Title: Cocaine- and amphetamine-regulated transcript protein (Cartpt) in Rattus norvegicus

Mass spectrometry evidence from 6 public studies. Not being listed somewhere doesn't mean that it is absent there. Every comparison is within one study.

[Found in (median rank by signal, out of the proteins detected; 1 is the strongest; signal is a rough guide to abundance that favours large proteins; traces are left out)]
hypothalamus; #30 of 77 (1 study)
amygdala; #38 of 76 (1 study)
dorsal striatum; #45 of 66 (1 study)
neurointermediate lobe of pituitary; #650 of 7400 (2 studies, 580 to 730)
spinal cord; #1700 of 7100 (1 study)
nucleus accumbens; #2600 of 4600 (3 studies, 21 to 3900)